## Bos taurus CHAD Chondroadherin

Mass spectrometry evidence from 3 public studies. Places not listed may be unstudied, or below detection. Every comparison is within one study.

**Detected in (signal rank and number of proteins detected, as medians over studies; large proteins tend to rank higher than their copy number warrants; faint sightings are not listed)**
  vitreous humor — rank 210 of 1200 (1 study)

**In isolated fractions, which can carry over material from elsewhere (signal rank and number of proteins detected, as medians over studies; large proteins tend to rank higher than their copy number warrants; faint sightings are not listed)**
  bone, guanidine HCl extract — rank 10 of 620 (1 study)
  bone, hydroxylamine extract — rank 9 of 410 (1 study)
  bone, hydroxylamine extract of residue — rank 11 of 290 (1 study)
  articular cartilage, culture medium — rank 62 of 470 (1 study)

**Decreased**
  TNFα/IL-6/sIL-6R cytokines vs untreated [culture medium of knee articular cartilage explants from 1-2-week-old calves]: 2.7-fold (n=3)
  dexamethasone vs untreated [culture medium of knee articular cartilage explants from 1-2-week-old calves]: 1.9-fold (n=3)
  dexamethasone vs none, both after mechanical injury [culture medium of knee articular cartilage explants from 1-2-week-old calves]: 1.6-fold (n=3)